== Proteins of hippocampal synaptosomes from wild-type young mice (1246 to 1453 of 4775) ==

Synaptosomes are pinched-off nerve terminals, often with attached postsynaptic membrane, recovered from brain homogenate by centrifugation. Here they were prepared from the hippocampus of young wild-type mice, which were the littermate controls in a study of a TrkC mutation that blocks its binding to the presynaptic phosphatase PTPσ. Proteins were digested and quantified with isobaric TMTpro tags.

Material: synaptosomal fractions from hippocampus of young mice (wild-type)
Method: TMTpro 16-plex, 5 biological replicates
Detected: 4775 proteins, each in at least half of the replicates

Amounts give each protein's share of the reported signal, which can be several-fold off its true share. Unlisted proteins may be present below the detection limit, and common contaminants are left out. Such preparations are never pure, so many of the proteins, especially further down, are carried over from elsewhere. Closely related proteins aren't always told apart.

Gene,Accession,Protein,Abundance (%),Usual location
Pcyox1,Q9CQF9,Prenylcysteine oxidase 1,0.017,lysosome
Hsdl2,Q2TPA8,Hydroxysteroid dehydrogenase-like protein 2,0.017,peroxisome and mitochondrion
Tmx4,Q8C0L0,Thioredoxin-related transmembrane protein 4,0.017,nucleus and endoplasmic reticulum
Vps11,Q91W86,Vacuolar protein sorting-associated protein 11 homolog,0.017,late endosome membrane and lysosome
Sphkap,Q6NSW3,A-kinase anchor protein SPHKAP,0.017,cytoplasm
Dock3,Q8CIQ7,Dedicator of cytokinesis protein 3,0.017,cytoplasm
Gabrb2,P63137,Gamma-aminobutyric acid receptor subunit beta-2,0.017,postsynaptic cell membrane and cell membrane
Tprg1l,Q9DBS2,Tumor protein p63-regulated gene 1-like protein,0.017,cytoplasmic vesicle and secretory vesicle
Neo1,P97798,Neogenin,0.017,cell membrane
Pde1b,Q01065,"Dual specificity calcium/calmodulin-dependent 3',5'-cyclic nucleotide phosphodiesterase 1B",0.017,cytoplasm and cytosol
Crtac1,Q8R555,Cartilage acidic protein 1,0.017,secreted and extracellular space
Lingo1,Q9D1T0,Leucine-rich repeat and immunoglobulin-like domain-containing nogo receptor-interacting protein 1,0.017,cell membrane
Ptpra,P18052,Receptor-type tyrosine-protein phosphatase alpha,0.017,cell membrane and cell junction
Arhgap23,Q69ZH9,Rho GTPase-activating protein 23,0.017,
Sugt1,Q9CX34,Protein SGT1 homolog,0.017,cytoplasm and nucleus
Arhgap5,P97393,Rho GTPase-activating protein 5,0.017,cytoplasm and cell membrane
Atp1b3,P97370,Sodium/potassium-transporting ATPase subunit beta-3,0.017,apical cell membrane and basolateral cell membrane
Rabggta,Q9JHK4,Geranylgeranyl transferase type-2 subunit alpha,0.017,
Hnrnpm,Q9D0E1,Heterogeneous nuclear ribonucleoprotein M,0.017,nucleus
Ipo7,Q9EPL8,Importin-7,0.017,cytoplasm and nucleus
Fdps,Q920E5,Farnesyl pyrophosphate synthase,0.017,cytoplasm
Sipa1l3,G3X9J0,Signal-induced proliferation-associated 1-like protein 3,0.017,apical cell membrane
Cops3,O88543,COP9 signalosome complex subunit 3,0.017,cytoplasm and nucleus
Gstm4/Gstm1/Gstm7,Q8R5I6,Glutathione S-transferase Mu 4,0.017,cytoplasm
L2hgdh,Q91YP0,"L-2-hydroxyglutarate dehydrogenase, mitochondrial",0.017,mitochondrion
Iars1,Q8BU30,"Isoleucine--tRNA ligase, cytoplasmic",0.017,cytoplasm and cytosol
Atad1,Q9D5T0,Outer mitochondrial transmembrane helix translocase,0.017,mitochondrion and peroxisome
Map2k4,P47809,Dual specificity mitogen-activated protein kinase kinase 4,0.017,cytoplasm and nucleus
Kcnj10,Q9JM63,ATP-sensitive inward rectifier potassium channel 10,0.017,membrane and basolateral cell membrane
Syngr3,Q8R191,Synaptogyrin-3,0.017,cytoplasmic vesicle and secretory vesicle
Stt3a,P46978,Dolichyl-diphosphooligosaccharide--protein glycosyltransferase subunit STT3A,0.017,endoplasmic reticulum
Ildr2,B5TVM2,Immunoglobulin-like domain-containing receptor 2,0.017,endoplasmic reticulum and cell junction
Dmd,P11531,Dystrophin,0.016,cell membrane and sarcolemma
Srr,Q9QZX7,Serine racemase,0.016,
Ndrg4,Q8BTG7,Protein NDRG4,0.016,cytoplasm and cytosol
Naxe,Q8K4Z3,NAD(P)H-hydrate epimerase,0.016,mitochondrion and secreted
Lancl1,O89112,Glutathione S-transferase LANCL1,0.016,cytoplasm and cell membrane
Bcl2l13,P59017,Bcl-2-like protein 13,0.016,mitochondrion
Adss2,P46664,Adenylosuccinate synthetase isozyme 2,0.016,cytoplasm and mitochondrion
Acad8,Q9D7B6,"Isobutyryl-CoA dehydrogenase, mitochondrial",0.016,mitochondrion
Psmc4,P54775,26S proteasome regulatory subunit 6B,0.016,cytoplasm and nucleus
Gspt1/Gspt2,Q8R050,Eukaryotic peptide chain release factor GTP-binding subunit ERF3A,0.016,
Arhgap21,Q6DFV3,Rho GTPase-activating protein 21,0.016,Golgi and cell junction
Lmtk3,Q5XJV6,Serine/threonine-protein kinase LMTK3,0.016,membrane and cell projection
Uba2,Q9Z1F9,SUMO-activating enzyme subunit 2,0.016,cytoplasm and nucleus
Oga,Q9EQQ9,Protein O-GlcNAcase,0.016,cytoplasm and nucleus
Gorasp2/Gorasp1,Q99JX3,Golgi reassembly-stacking protein 2,0.016,Golgi and endoplasmic reticulum
Eif5a,P63242,Eukaryotic translation initiation factor 5A-1,0.016,cytoplasm and nucleus
Psmd13,Q9WVJ2,26S proteasome non-ATPase regulatory subunit 13,0.016,
Mtatp8,P03930,ATP synthase F(0) complex subunit 8,0.016,mitochondrion
Nadk2,Q8C5H8,"NAD kinase 2, mitochondrial",0.016,mitochondrion
Rida,P52760,2-iminobutanoate/2-iminopropanoate deaminase,0.016,cytoplasm and nucleus
Vps33a,Q9D2N9,Vacuolar protein sorting-associated protein 33A,0.016,cytoplasmic vesicle and late endosome membrane
Rps9,Q6ZWN5,Small ribosomal subunit protein uS4,0.016,cytoplasm and nucleus
Acsl3,Q9CZW4,Fatty acid CoA ligase Acsl3,0.016,mitochondrion and peroxisome
Tollip,Q9QZ06,Toll-interacting protein,0.016,cytoplasm and endosome
Eif3c,Q8R1B4,Eukaryotic translation initiation factor 3 subunit C,0.016,cytoplasm
Rpl9,P51410,Large ribosomal subunit protein uL6,0.016,cytoplasm
Cdh11,P55288,Cadherin-11,0.016,cell membrane
Slc39a7,Q31125,Zinc transporter SLC39A7,0.016,endoplasmic reticulum and Golgi
Mlec,Q6ZQI3,Malectin,0.016,endoplasmic reticulum
Ahcy,P50247,Adenosylhomocysteinase,0.016,cytoplasm and melanosome
Bcs1l,Q9CZP5,Mitochondrial chaperone BCS1,0.016,mitochondrion
Bcas3,Q8CCN5,BCAS3 microtubule associated cell migration factor,0.016,nucleus and cytoplasm
Asap2,Q7SIG6,"Arf-GAP with SH3 domain, ANK repeat and PH domain-containing protein 2",0.016,cytoplasm and Golgi
Atxn10,P28658,Ataxin-10,0.016,cytoplasm and perinuclear region
Slc25a46,Q9CQS4,Mitochondrial outer membrane protein SLC25A46,0.016,mitochondrion
Dgkh,D3YXJ0,Diacylglycerol kinase eta,0.016,cytoplasm and cell membrane
Aco1,P28271,Cytoplasmic aconitate hydratase,0.016,cytoplasm and cytosol
Stam,P70297,Signal transducing adapter molecule 1,0.016,cytoplasm and early endosome membrane
Arvcf,P98203,Splicing regulator ARVCF,0.016,cell junction and adherens junction
Atic,Q9CWJ9,Bifunctional purine biosynthesis protein ATIC,0.016,cytoplasm and cytosol
Ralb/Rala,Q9JIW9,Ras-related protein Ral-B,0.016,cell membrane and midbody
Plxna2/Plxna4,P70207,Plexin-A2,0.016,cell membrane
Iqgap2,Q3UQ44,Ras GTPase-activating-like protein IQGAP2,0.016,
Ccdc177,Q3UHB8,Coiled-coil domain-containing protein 177,0.016,
Rftn2,Q8CHX7,Raftlin-2,0.016,cell membrane
Slc4a7/Slc4a10,Q8BTY2,Sodium bicarbonate cotransporter 3,0.016,basolateral cell membrane and apical cell membrane
Mblac2,Q8BL86,Acyl-coenzyme A thioesterase MBLAC2,0.016,endoplasmic reticulum and cell membrane
Mras,O08989,Ras-related protein M-Ras,0.016,cell membrane
Nudt3,Q9JI46,Diphosphoinositol polyphosphate phosphohydrolase 1,0.016,cytoplasm and nucleus
Cse1l,Q9ERK4,Exportin-2,0.016,cytoplasm and nucleus
Trim3,Q9R1R2,Tripartite motif-containing protein 3,0.016,cytoplasm and early endosome
Shroom2,A2ALU4,Protein Shroom2,0.016,apical cell membrane and cell junction
Tmcc1/Tmcc2,Q69ZZ6,Transmembrane and coiled-coil domains protein 1,0.016,endoplasmic reticulum
Crk,Q64010,Adapter molecule crk,0.016,cytoplasm and cell membrane
Ctnna1,P26231,Catenin alpha-1,0.016,cytoplasm and cytoskeleton
Spag9,Q58A65,C-Jun-amino-terminal kinase-interacting protein 4,0.016,cytoplasm and perinuclear region
Rab21,P35282,Ras-related protein Rab-21,0.016,endoplasmic reticulum and Golgi
Hras,Q61411,GTPase HRas,0.016,cell membrane and Golgi
Taok2,Q6ZQ29,Serine/threonine-protein kinase TAO2,0.016,cytoplasmic vesicle membrane and cytoplasm
Csnk1d,Q9DC28,Casein kinase I isoform delta,0.016,cytoplasm and nucleus
Abcb8,Q9CXJ4,Mitochondrial potassium channel ATP-binding subunit,0.016,mitochondrion
Psmb4,P99026,Proteasome subunit beta type-4,0.016,cytoplasm and nucleus
Rala,P63321,Ras-related protein Ral-A,0.016,cell membrane and cleavage furrow
Picalm,Q7M6Y3,Phosphatidylinositol-binding clathrin assembly protein,0.016,cell membrane and membrane
Ptprn2,P80560,Receptor-type tyrosine-protein phosphatase N2,0.015,cytoplasmic vesicle and secretory vesicle membrane
Fmnl2,A2APV2,Formin-like protein 2,0.015,
Rps3a,P97351,Small ribosomal subunit protein eS1,0.015,cytoplasm and nucleus
Ppa1,Q9D819,Inorganic pyrophosphatase,0.015,cytoplasm
Dagla,Q6WQJ1,Diacylglycerol lipase-alpha,0.015,cell membrane and cell projection
Prepl,Q8C167,Prolyl endopeptidase-like,0.015,cytoplasm and cytosol
Eci1,P42125,"Enoyl-CoA delta isomerase 1, mitochondrial",0.015,mitochondrion
Agpat4,Q8K4X7,1-acyl-sn-glycerol-3-phosphate acyltransferase delta,0.015,endoplasmic reticulum
Ahcyl2,Q68FL4,Putative adenosylhomocysteinase 3,0.015,cytoplasm and microsome
Nfs1,Q9Z1J3,Cysteine desulfurase,0.015,mitochondrion
Wbp2,P97765,WW domain-binding protein 2,0.015,cytoplasm and nucleus
Plxnc1/Plxnd1,Q9QZC2,Plexin-C1,0.015,membrane
Tubb2b,Q9CWF2,Tubulin beta-2B chain,0.015,cytoplasm and cytoskeleton
Pdpr,Q7TSQ8,"Pyruvate dehydrogenase phosphatase regulatory subunit, mitochondrial",0.015,mitochondrion
Snx4,Q91YJ2,Sorting nexin-4,0.015,early endosome and early endosome membrane
Dgkg,Q91WG7,Diacylglycerol kinase gamma,0.015,membrane and cytoplasm
Gldc,Q91W43,"Glycine dehydrogenase (decarboxylating), mitochondrial",0.015,mitochondrion
Lman1,Q9D0F3,Protein ERGIC-53,0.015,endoplasmic reticulum and Golgi
Itsn2/Itsn1,Q9Z0R6,Intersectin-2,0.015,cytoplasm
Synpr,Q8BGN8,Synaptoporin,0.015,cytoplasmic vesicle and secretory vesicle
Ppa2,Q91VM9,"Inorganic pyrophosphatase 2, mitochondrial",0.015,mitochondrion
Pex14,Q9R0A0,Peroxisomal membrane protein PEX14,0.015,peroxisome
Hibch,Q8QZS1,"3-hydroxyisobutyryl-CoA hydrolase, mitochondrial",0.015,mitochondrion
Inpp5a,Q7TNC9,Inositol polyphosphate-5-phosphatase A,0.015,cell membrane and cell projection
Atp5mf,P56135,"ATP synthase F(0) complex subunit f, mitochondrial",0.015,mitochondrion
Mccc2,Q3ULD5,"Methylcrotonoyl-CoA carboxylase beta chain, mitochondrial",0.015,mitochondrion
Pdxp,P60487,Chronophin,0.015,cytoplasm and cytosol
Vcan,Q62059,Versican core protein,0.015,secreted and extracellular space
Tpt1,P63028,Translationally-controlled tumor protein,0.015,cytoplasm
Camk4,P08414,Calcium/calmodulin-dependent protein kinase type IV,0.015,cytoplasm and nucleus
Mff,Q6PCP5,Mitochondrial fission factor,0.015,mitochondrion and peroxisome
Arl8a,Q8VEH3,ADP-ribosylation factor-like protein 8A,0.015,late endosome membrane and lysosome
Mydgf,Q9CPT4,Myeloid-derived growth factor,0.015,secreted and endoplasmic reticulum
Homer2,Q9QWW1,Homer protein homolog 2,0.015,cytoplasm and cell membrane
Flad1,Q8R123,FAD synthase,0.015,cytoplasm
Vim,P20152,Vimentin,0.015,cytoplasm and cytoskeleton
Ampd2,Q9DBT5,AMP deaminase 2,0.015,
Iqsec3,Q3TES0,IQ motif and SEC7 domain-containing protein 3,0.015,cytoplasm and postsynaptic density
Eif4a2,P10630,Eukaryotic initiation factor 4A-II,0.015,
Ruvbl2,Q9WTM5,RuvB-like 2,0.015,nucleus and nucleoplasm
Cacna2d2,Q6PHS9,Voltage-dependent calcium channel subunit alpha-2/delta-2,0.015,membrane
Lrrfip1,Q3UZ39,Leucine-rich repeat flightless-interacting protein 1,0.015,nucleus and cytoplasm
Srpra,Q9DBG7,Signal recognition particle receptor subunit alpha,0.015,endoplasmic reticulum
Psmd8,Q9CX56,26S proteasome non-ATPase regulatory subunit 8,0.015,
Stx7,O70439,Syntaxin-7,0.015,early endosome membrane
Ntrk3/Ntrk2,Q6VNS1,NT-3 growth factor receptor,0.015,membrane
Rab39b,Q8BHC1,Ras-related protein Rab-39B,0.015,cell membrane and cytoplasmic vesicle membrane
Chl1,P70232,Neural cell adhesion molecule L1-like protein,0.015,cell membrane and secreted
Cars1,Q9ER72,"Cysteine--tRNA ligase, cytoplasmic",0.015,cytoplasm
Akr7a2,Q8CG76,Aflatoxin B1 aldehyde reductase member 2,0.015,mitochondrion and Golgi
Begain,Q68EF6,Brain-enriched guanylate kinase-associated protein,0.015,cytoplasm and membrane
Ank1,Q02357,Ankyrin-1,0.015,cytoplasm and cytoskeleton
Rnpep,Q8VCT3,Aminopeptidase B,0.015,secreted
Ttyh1,Q9D3A9,Protein tweety homolog 1,0.015,cell membrane
Mars1,Q68FL6,"Methionine--tRNA ligase, cytoplasmic",0.015,cytoplasm and cytosol
Ppp1cb,P62141,Serine/threonine-protein phosphatase PP1-beta catalytic subunit,0.015,cytoplasm and nucleus
Kbtbd11,Q8BNW9,Kelch repeat and BTB domain-containing protein 11,0.015,
Atp13a1,Q9EPE9,Endoplasmic reticulum transmembrane helix translocase,0.015,endoplasmic reticulum
Slc25a25,A2ASZ8,Mitochondrial adenyl nucleotide antiporter SLC25A25,0.015,mitochondrion
Actr10,Q9QZB7,Actin-related protein 10,0.015,cytoplasm and cytoskeleton
Ptrh2,Q8R2Y8,"Peptidyl-tRNA hydrolase 2, mitochondrial",0.015,mitochondrion
Ddah2/Ddah1,Q99LD8,Putative hydrolase DDAH2,0.015,cytoplasm and mitochondrion
Ppif,Q99KR7,"Peptidyl-prolyl cis-trans isomerase F, mitochondrial",0.015,mitochondrion
Ptges2,Q8BWM0,Prostaglandin E synthase 2,0.015,Golgi and nucleus
Cndp2,Q9D1A2,Cytosolic non-specific dipeptidase,0.015,cytoplasm
Mccc1,Q99MR8,"Methylcrotonoyl-CoA carboxylase subunit alpha, mitochondrial",0.015,mitochondrion
Abhd16a,Q9Z1Q2,Phosphatidylserine lipase ABHD16A,0.015,membrane
Twf1,Q91YR1,Twinfilin-1,0.015,cytoplasm and cytoskeleton
Rap1gap2,Q5SVL6,Rap1 GTPase-activating protein 2,0.015,cytoplasm
Nsmf,Q99NF2,NMDA receptor synaptonuclear signaling and neuronal migration factor,0.015,nucleus and cytoplasm
Nck2,O55033,Cytoplasmic protein NCK2,0.015,cytoplasm and endoplasmic reticulum
Vcpip1,Q8CDG3,Deubiquitinating protein VCPIP1,0.014,nucleus and cytoplasm
Cdkl5/Cdk5,Q3UTQ8,Cyclin-dependent kinase-like 5,0.014,nucleus and cytoplasm
Kiaa1549,Q68FD9,UPF0606 protein KIAA1549,0.014,membrane and cell projection
Aldh1a1,P24549,Aldehyde dehydrogenase 1A1,0.014,cytoplasm and cytosol
Acot1/Acot2,O55137,Acyl-coenzyme A thioesterase 1,0.014,cytoplasm and cytosol
Ppp1r21,Q3TDD9,Protein phosphatase 1 regulatory subunit 21,0.014,early endosome
Coasy,Q9DBL7,Bifunctional coenzyme A synthase,0.014,cytoplasm and mitochondrion
Ist1,Q9CX00,IST1 homolog,0.014,cytoplasmic vesicle and cytoplasm
Adk,P55264,Adenosine kinase,0.014,nucleus and cytoplasm
Rb1cc1,Q9ESK9,RB1-inducible coiled-coil protein 1,0.014,nucleus and cytoplasm
Clmn,Q8C5W0,Calmin,0.014,membrane and cytoplasm
Pcyt2,Q922E4,Ethanolamine-phosphate cytidylyltransferase,0.014,
Ptpn23,Q6PB44,Tyrosine-protein phosphatase non-receptor type 23,0.014,nucleus and cytoplasm
Cntn2,Q61330,Contactin-2,0.014,cell membrane
Snx1,Q9WV80,Sorting nexin-1,0.014,endosome membrane and Golgi
Frrs1l,B1AXV0,DOMON domain-containing protein FRRS1L,0.014,cell membrane and synapse
Cmpk1,Q9DBP5,UMP-CMP kinase,0.014,nucleus and cytoplasm
Txnl1,Q8CDN6,Thioredoxin-like protein 1,0.014,cytoplasm and nucleus
H2bc18/H2bc26,Q64525,Histone H2B type 2-B,0.014,nucleus and chromosome
Kif3a,P28741,Kinesin-like protein KIF3A,0.014,cytoplasm and cytoskeleton
Ocrl,Q6NVF0,Inositol polyphosphate 5-phosphatase OCRL,0.014,cytoplasmic vesicle and phagosome membrane
Rad23b/Rad23a,P54728,UV excision repair protein RAD23 homolog B,0.014,nucleus and cytoplasm
Strn4,P58404,Striatin-4,0.014,cytoplasm and membrane
Plpp3,Q99JY8,Phospholipid phosphatase 3,0.014,cell membrane and basolateral cell membrane
Braf,P28028,Serine/threonine-protein kinase B-raf,0.014,nucleus and cytoplasm
Ptges3,Q9R0Q7,Prostaglandin E synthase 3,0.014,cytoplasm
Ttyh3,Q6P5F7,Protein tweety homolog 3,0.014,cell membrane
Fxr1,Q61584,RNA-binding protein FXR1,0.014,cytoplasm and cytoplasmic ribonucleoprotein granule
Ccny,Q8BGU5,Cyclin-Y,0.014,cell membrane
Gabra3/Gabra1/Gabra2/…,P26049,Gamma-aminobutyric acid receptor subunit alpha-3,0.014,postsynaptic cell membrane and cell membrane
Plaa,P27612,Phospholipase A-2-activating protein,0.014,nucleus and cytoplasm
Vps26a/Vps26b,P40336,Vacuolar protein sorting-associated protein 26A,0.014,cytoplasm and endosome membrane
Dnajc7,Q9QYI3,DnaJ homolog subfamily C member 7,0.014,cytoplasm and nucleus
Gabarapl2/Gabarapl1,P60521,Gamma-aminobutyric acid receptor-associated protein-like 2,0.014,cytoplasmic vesicle and autophagosome
Rpsa,P14206,Small ribosomal subunit protein uS2,0.014,cell membrane and cytoplasm
Pycr2,Q922Q4,Pyrroline-5-carboxylate reductase 2,0.014,cytoplasm and mitochondrion
Snx27,Q3UHD6,Sorting nexin-27,0.014,early endosome membrane and cytoplasm
Grm1,P97772,Metabotropic glutamate receptor 1,0.014,cell membrane and postsynaptic cell membrane
Pip4k2b,Q80XI4,Phosphatidylinositol 5-phosphate 4-kinase type-2 beta,0.014,endoplasmic reticulum and cell membrane
Slc27a1,Q60714,Long-chain fatty acid transport protein 1,0.014,cell membrane and mitochondrion
Gcdh,Q60759,"Glutaryl-CoA dehydrogenase, mitochondrial",0.014,mitochondrion